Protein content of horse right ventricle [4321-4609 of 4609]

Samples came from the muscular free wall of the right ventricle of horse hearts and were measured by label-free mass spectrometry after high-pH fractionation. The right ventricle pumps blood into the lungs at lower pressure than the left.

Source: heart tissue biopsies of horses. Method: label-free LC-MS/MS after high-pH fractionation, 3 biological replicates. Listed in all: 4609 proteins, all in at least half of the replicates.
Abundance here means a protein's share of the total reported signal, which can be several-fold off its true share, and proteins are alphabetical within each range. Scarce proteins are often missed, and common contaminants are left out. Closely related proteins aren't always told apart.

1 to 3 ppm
ACAP2 (ArfGAP with coiled-coil, ankyrin repeat and PH domains 2)
ADAM9 (ADAM metallopeptidase domain 9)
ADPRM (ADP-ribose/CDP-alcohol diphosphatase, manganese-dependent)
AFTPH (aftiphilin)
AHSP (alpha hemoglobin stabilizing protein)
AIFM2 (apoptosis-inducing factor, mitochondrion-associated, 2)
AKAP7 (A kinase (PRKA) anchor protein 7)
ALDH3B1 (Aldehyde dehydrogenase)
ALG11 (ALG11, alpha-1,2-mannosyltransferase)
ALG14 (ALG14, UDP-N-acetylglucosaminyltransferase subunit)
AP1S2 (adaptor-related protein complex 1, sigma 2 subunit)
AP3S1 (adaptor-related protein complex 3, sigma 1 subunit)
AP4B1 (adaptor-related protein complex 4, beta 1 subunit)
ARAP1 (ArfGAP with RhoGAP domain, ankyrin repeat and PH domain 1)
ARHGAP26 (Rho GTPase activating protein 26)
ARMC8 (armadillo repeat containing 8)
ASCC1 (Activating signal cointegrator 1 complex subuni 1-like protein)
ASPA (aspartoacylase)
BAX (BCL2-associated X protein)
BCAS3 (breast carcinoma amplified sequence 3)
BNIP3L (BCL2/adenovirus E1B 19kDa interacting protein 3-like)
BORCS5 (loss of heterozygosity, 12, chromosomal region 1)
C18orf8 (chromosome 18 open reading frame 8)
C8orf37 (chromosome 8 open reading frame 37)
CAMK1D (calcium/calmodulin-dependent protein kinase ID)
CCDC28A (coiled-coil domain containing 28A)
CDKN2AIP (Uncharacterized protein)
CFAP20 (cilia and flagella associated protein 20)
CGGBP1 (CGG triplet repeat binding protein 1)
CHURC1-FNTB (Uncharacterized protein)
CLEC16A (C-type lectin domain family 16, member A)
CNOT3 (CCR4-NOT transcription complex, subunit 3)
COG3 (component of oligomeric golgi complex 3)
COL4A1 (collagen, type IV, alpha 1)
CPSF3 (cleavage and polyadenylation specific factor 3, 73kDa)
CROT (carnitine O-octanoyltransferase)
CSTF3 (cleavage stimulation factor, 3 pre-RNA, subunit 3, 77kDa)
CUX1 (cut-like homeobox 1)
CYTH3 (cytohesin 3)
DAB2IP (DAB2 interacting protein)
DEPTOR (DEP domain containing MTOR-interacting protein)
DUSP27 (dual specificity phosphatase 27 (putative))
EFHD2 (EF-hand domain family, member D2)
EGFR (epidermal growth factor receptor)
EHBP1L1 (EH domain binding protein 1-like 1)
EIF4EBP1 (eukaryotic translation initiation factor 4E binding protein 1)
ELP5 (elongator acetyltransferase complex subunit 5)
EML3 (echinoderm microtubule associated protein like 3)
ENPP2 (ectonucleotide pyrophosphatase/phosphodiesterase 2)
ENSECAG00000003998 (Uncharacterized protein)
ENSECAG00000007266 (Uncharacterized protein)
ENSECAG00000007668 (Uncharacterized protein)
ENSECAG00000010590 (Uncharacterized protein)
ENSECAG00000015215 (Uncharacterized protein)
ENSECAG00000019180 (Uncharacterized protein)
ENSECAG00000023813 (Uncharacterized protein)
ENSECAG00000024481 (Uncharacterized protein)
ENSECAG00000024589 (Uncharacterized protein)
EXTL3 (exostosin-like glycosyltransferase 3)
FAM126A (family with sequence similarity 126, member A)
FAM160A1 (family with sequence similarity 160, member A1)
FAM180B (family with sequence similarity 180, member B)
FAM32A (family with sequence similarity 32, member A)
FAS (Fas cell surface death receptor)
FBLIM1 (filamin binding LIM protein 1)
FES (FES proto-oncogene, tyrosine kinase)
GAK (cyclin G associated kinase)
GALNT2 (polypeptide N-acetylgalactosaminyltransferase 2)
GGT7 (gamma-glutamyltransferase 7)
GID8 (GID complex subunit 8)
GMFG (glia maturation factor, gamma)
GPN1 (GPN-loop GTPase 1)
GRIPAP1 (GRIP1 associated protein 1)
GTPBP1 (GTP binding protein 1)
GUSB (Uncharacterized protein)
HAT1 (histone acetyltransferase 1)
HEATR6 (HEAT repeat containing 6)
HERC1 (HECT and RLD domain containing E3 ubiquitin protein ligase family member 1)
HIRIP3 (HIRA interacting protein 3)
HMGN3 (high mobility group nucleosomal binding domain 3)
HSDL1 (hydroxysteroid dehydrogenase like 1)
HSPA13 (heat shock protein 70kDa family, member 13)
HYKK (hydroxylysine kinase)
ICA1 (islet cell autoantigen 1, 69kDa)
IGFBP3 (insulin-like growth factor binding protein 3)
IKBKG (inhibitor of kappa light polypeptide gene enhancer in B-cells, kinase gamma)
ITFG1 (integrin alpha FG-GAP repeat containing 1)
ITGA3 (integrin, alpha 3 (antigen CD49C, alpha 3 subunit of VLA-3 receptor))
JAM2 (junctional adhesion molecule 2)
KANK3 (KN motif and ankyrin repeat domains 3)
KDM1A (lysine (K)-specific demethylase 1A)
KIAA0754 (Uncharacterized protein)
KIF3A (kinesin family member 3A)
LATS1 (large tumor suppressor kinase 1)
LBH (limb bud and heart development)
LBP (lipopolysaccharide binding protein)
LRCH3 (leucine-rich repeats and calponin homology (CH) domain containing 3)
LUZP1 (leucine zipper protein 1)
LYSMD1 (LysM, putative peptidoglycan-binding, domain containing 1)
METTL16 (methyltransferase like 16)
MICU3 (mitochondrial calcium uptake family, member 3)
MID1 (midline 1)
MITF (Equus caballus microphthalmia-associated transcription factor (MITF), mRNA.)
MME (membrane metallo-endopeptidase)
MON1A (MON1 secretory trafficking family member A)
MPZL1 (myelin protein zero-like 1)
MRE11 (MRE11 meiotic recombination 11 homolog A (S. cerevisiae))
MSH2 (mutS homolog 2)
MTFMT (mitochondrial methionyl-tRNA formyltransferase)
MTMR3 (myotubularin related protein 3)
MYEF2 (myelin expression factor 2)
NAA20 (N(alpha)-acetyltransferase 20, NatB catalytic subunit)
NACAD (NAC alpha domain containing)
NDUFA4L2 (NADH dehydrogenase (ubiquinone) 1 alpha subcomplex, 4-like 2)
NEGR1 (neuronal growth regulator 1 precursor)
NEO1 (neogenin 1)
NGLY1 (N-glycanase 1)
NMD3 (NMD3 ribosome export adaptor)
NTMT1 (N-terminal Xaa-Pro-Lys N-methyltransferase 1)
NUDCD1 (NudC domain containing 1)
NUP50 (nucleoporin 50kDa)
OXNAD1 (oxidoreductase NAD-binding domain containing 1)
PHLDB2 (pleckstrin homology-like domain, family B, member 2)
PI4KB (phosphatidylinositol 4-kinase, catalytic, beta)
PICK1 (protein interacting with PRKCA 1)
PLEKHM2 (pleckstrin homology domain containing, family M (with RUN domain) member 2)
POLDIP3 (polymerase (DNA-directed), delta interacting protein 3)
POLR2G (polymerase (RNA) II (DNA directed) polypeptide G)
PUM2 (pumilio RNA-binding family member 2)
RAB29 (RAB29, member RAS oncogene family)
RABAC1 (Rab acceptor 1 (prenylated))
RAP2A (RAP2A, member of RAS oncogene family)
RAPH1 (Uncharacterized protein)
RAVER1 (ribonucleoprotein, PTB-binding 1)
RBM14 (RNA binding motif protein 14)
RBM22 (RNA binding motif protein 22)
RCAN1 (regulator of calcineurin 1)
RIC3 (RIC3 acetylcholine receptor chaperone)
RIPK1 (receptor (TNFRSF)-interacting serine-threonine kinase 1)
RNF31 (Uncharacterized protein)
RPS6KB2 (ribosomal protein S6 kinase, 70kDa, polypeptide 2)
RTF1 (Rtf1, Paf1/RNA polymerase II complex component, homolog (S. cerevisiae))
SAP18 (Sin3A-associated protein, 18kDa)
SASH1 (SAM and SH3 domain containing 1)
SEC11A (SEC11 homolog A (S. cerevisiae))
SFRP1 (secreted frizzled-related protein 1)
SFXN1 (sideroflexin 1)
SHD (Src homology 2 domain containing transforming protein D)
SIKE1 (suppressor of IKBKE 1)
SKIV2L2 (superkiller viralicidic activity 2-like 2 (S. cerevisiae))
SMARCA5 (SWI/SNF related, matrix associated, actin dependent regulator of chromatin, subfamily a, member 5)
SNAP91 (synaptosomal-associated protein, 91kDa)
SNX15 (sorting nexin 15)
SNX17 (sorting nexin 17)
SORL1 (sortilin-related receptor, L(DLR class) A repeats containing)
SPATA2 (spermatogenesis associated 2)
SRP19 (Uncharacterized protein)
TAOK3 (TAO kinase 3)
TCF25 (transcription factor 25 (basic helix-loop-helix))
TCP11L1 (t-complex 11, testis-specific-like 1)
TGFBR3 (transforming growth factor, beta receptor III)
THOC3 (THO complex 3)
TIMP2 (TIMP metallopeptidase inhibitor 2)
TMEM161A (transmembrane protein 161A)
TMEM242 (transmembrane protein 242)
TMEM87A (transmembrane protein 87A)
TMTC3 (transmembrane and tetratricopeptide repeat containing 3)
TPH2 (tyrosine hydroxylase)
TRABD (TraB domain containing)
TRAPPC4 (trafficking protein particle complex 4)
TRMT1L (tRNA methyltransferase 1 homolog (S. cerevisiae)-like)
TRMT2B (tRNA methyltransferase 2 homolog B (S. cerevisiae))
TSSC4 (tumor suppressing subtransferable candidate 4)
TYW5 (tRNA-yW synthesizing protein 5)
UBL7 (ubiquitin-like 7)
UBR2 (ubiquitin protein ligase E3 component n-recognin 2)
UPF3B (UPF3 regulator of nonsense transcripts homolog B (yeast))
USP13 (ubiquitin specific peptidase 13 (isopeptidase T-3))
USP20 (ubiquitin specific peptidase 20)
VIPAS39 (VPS33B interacting protein, apical-basolateral polarity regulator, spe-39 homolog)
VPS41 (vacuolar protein sorting 41 homolog (S. cerevisiae))
WBP4 (WW domain binding protein 4)
WDR11 (WD repeat domain 11)
WDR91 (WD repeat domain 91)
XRCC1 (X-ray repair complementing defective repair in Chinese hamster cells 1)
XRN1 (5-3 exoribonuclease 1)
XRN2 (5-3 exoribonuclease 2)
YTHDC2 (YTH domain containing 2)
ZBTB20 (zinc finger and BTB domain containing 20)
ZC3HAV1L (zinc finger CCCH-type, antiviral 1-like)
ZFP91 (Uncharacterized protein)
ZFYVE21 (zinc finger, FYVE domain containing 21)
ZMAT2 (zinc finger, matrin-type 2)
ZNF330 (zinc finger protein 330)
ZNF622 (zinc finger protein 622)
ZNF638 (zinc finger protein 638)

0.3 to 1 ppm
ARAF (A-Raf proto-oncogene, serine/threonine kinase)
ARHGAP31 (Rho GTPase activating protein 31)
ASH2L (ash2 (absent, small, or homeotic)-like (Drosophila))
BTBD1 (BTB (POZ) domain containing 1)
CADM1 (cell adhesion molecule 1)
CCDC88A (coiled-coil domain containing 88A)
CD99L2 (CD99 molecule-like 2)
CDC73 (cell division cycle 73)
CNOT11 (CCR4-NOT transcription complex, subunit 11)
CSTF2T (cleavage stimulation factor, 3 pre-RNA, subunit 2, 64kDa, tau variant)
DDX28 (DEAD (Asp-Glu-Ala-Asp) box polypeptide 28)
DHRS13 (dehydrogenase/reductase (SDR family) member 13)
DNAJB14 (DnaJ (Hsp40) homolog, subfamily B, member 14)
DNAJC6 (DnaJ (Hsp40) homolog, subfamily C, member 6)
DNASE2 (deoxyribonuclease II, lysosomal)
DPP7 (dipeptidyl-peptidase 7)
DPYSL5 (dihydropyrimidinase-like 5)
DTD2 (Uncharacterized protein)
DTNBP1 (dystrobrevin binding protein 1)
ENSECAG00000010557 (Uncharacterized protein)
ENSECAG00000014674 (Uncharacterized protein)
ENSECAG00000024434 (Uncharacterized protein)
EYA3 (EYA transcriptional coactivator and phosphatase 3)
FAM91A1 (family with sequence similarity 91, member A1)
GAB2 (Uncharacterized protein)
GATAD2A (GATA zinc finger domain containing 2A)
GBA3 (glucosidase, beta, acid 3 (gene/pseudogene))
GEMIN6 (gem (nuclear organelle) associated protein 6)
GM2A (Equus caballus GM2 ganglioside activator (GM2A), mRNA.)
GPKOW (G patch domain and KOW motifs)
GRWD1 (glutamate-rich WD repeat containing 1)
IKBKB (inhibitor of kappa light polypeptide gene enhancer in B-cells, kinase beta)
ISG15 (ISG15 ubiquitin-like modifier)
KCNQ1 (potassium voltage-gated channel, KQT-like subfamily, member 1)
KIAA1191
KIF2A (kinesin heavy chain member 2A)
KRR1 (KRR1, small subunit (SSU) processome component, homolog (yeast))
LDLRAP1 (low density lipoprotein receptor adaptor protein 1)
LEMD2 (LEM domain containing 2)
LIG3 (ligase III, DNA, ATP-dependent)
LIPT1 (lipoyltransferase 1)
LMTK2 (lemur tyrosine kinase 2)
LRRFIP1 (leucine rich repeat (in FLII) interacting protein 1)
LRRFIP2 (leucine rich repeat (in FLII) interacting protein 2)
LYAR (Ly1 antibody reactive)
LYN (LYN proto-oncogene, Src family tyrosine kinase)
MAP3K7 (mitogen-activated protein kinase kinase kinase 7)
MBD3 (methyl-CpG binding domain protein 3)
MLH1 (mutL homolog 1)
MOCOS (molybdenum cofactor sulfurase)
MSTO1 (misato 1, mitochondrial distribution and morphology regulator)
NCBP3 (chromosome 17 open reading frame 85)
NCF2 (neutrophil cytosolic factor 2)
NF1 (neurofibromin 1)
NFATC1 (nuclear factor of activated T-cells, cytoplasmic, calcineurin-dependent 1)
NFIC (nuclear factor I/C (CCAAT-binding transcription factor))
NME7 (NME/NM23 family member 7)
PARD3 (par-3 family cell polarity regulator)
PDE2A (phosphodiesterase 2A, cGMP-stimulated)
PES1 (pescadillo ribosomal biogenesis factor 1)
PML (promyelocytic leukemia)
PPIL4 (peptidylprolyl isomerase (cyclophilin)-like 4)
PPP1R3B (protein phosphatase 1, regulatory subunit 3B)
PRKD1 (protein kinase D1)
PRMT3 (protein arginine methyltransferase 3)
PRUNE2 (prune homolog 2 (Drosophila))
PTEN (Uncharacterized protein)
PTPN21 (protein tyrosine phosphatase, non-receptor type 21)
PUS7 (pseudouridylate synthase 7 (putative))
RAB3IP (Uncharacterized protein)
RBM12B (RNA binding motif protein 12B)
RGL2 (ral guanine nucleotide dissociation stimulator-like 2)
RHBDF1 (rhomboid 5 homolog 1 (Drosophila))
RNF25 (ring finger protein 25)
RPGR (retinitis pigmentosa GTPase regulator)
SESN1 (sestrin 1)
SGTB (small glutamine-rich tetratricopeptide repeat (TPR)-containing, beta)
SMIM5 (small integral membrane protein 5)
SNAP25 (synaptosomal-associated protein, 25kDa)
SRF (serum response factor (c-fos serum response element-binding transcription factor))
STN1 (oligonucleotide/oligosaccharide-binding fold containing 1)
STX6 (syntaxin 6)
SUMF2 (sulfatase modifying factor 2)
TBC1D10B (TBC1 domain family, member 10B)
TMCC1 (Uncharacterized protein)
TMEM214 (transmembrane protein 214)
TMOD3 (tropomodulin 3 (ubiquitous))
TMUB1 (transmembrane and ubiquitin-like domain containing 1)
UBAC2 (UBA domain containing 2)
USP48 (ubiquitin specific peptidase 48)
ZC3H11A (zinc finger CCCH-type containing 11A)
ZNF830 (zinc finger protein 830)
ZNFX1 (zinc finger, NFX1-type containing 1)